Title: Drosophila melanogaster Dmel\CG1943, GEO05313p1

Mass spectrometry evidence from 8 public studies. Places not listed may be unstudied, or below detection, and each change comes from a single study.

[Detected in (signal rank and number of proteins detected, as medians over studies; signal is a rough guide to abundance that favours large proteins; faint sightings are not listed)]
* S2 cells	rank 560 of 1400 (1 study)
* S2 cells (Drosophila melanogaster with Cricket paralysis virus)	rank 580 of 1400 (1 study)
* head	rank 1400 of 5300 (3 studies, 1200 to 1800)
* prepupa	rank 1600 of 6900 (1 study)
* testis	rank 2800 of 5700 (1 study)

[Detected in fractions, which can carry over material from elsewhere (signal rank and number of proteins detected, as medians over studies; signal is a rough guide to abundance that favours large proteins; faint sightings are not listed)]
* brain, mitochondria	rank 210 of 2000 (1 study)

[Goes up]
* salm knockdown vs wild type — indirect flight muscles of adult Drosophila melanogaster — 2.7× (n=2)

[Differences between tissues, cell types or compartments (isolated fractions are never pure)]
* jump muscle vs flight muscle — Drosophila melanogaster — 4.4× higher (n=2)